ycf54 (Ycf54-like protein), Zea mays [B4FED9]

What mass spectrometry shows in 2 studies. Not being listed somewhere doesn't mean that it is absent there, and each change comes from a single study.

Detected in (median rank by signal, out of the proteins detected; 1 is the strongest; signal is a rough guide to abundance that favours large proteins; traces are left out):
• leaf (Zea mays with Bipolaris maydis)  rank 430 of 680 (1 study)

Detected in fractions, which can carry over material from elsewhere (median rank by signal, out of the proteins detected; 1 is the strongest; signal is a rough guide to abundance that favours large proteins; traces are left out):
• leaf, depleted of abundant proteins  rank 600 of 2100 (1 study)

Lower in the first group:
• RuBisCO-depleted leaf extracts of maize inbred B73 | drought (10 days) vs well-watered, in inbred B73 | 1.8× (n=3)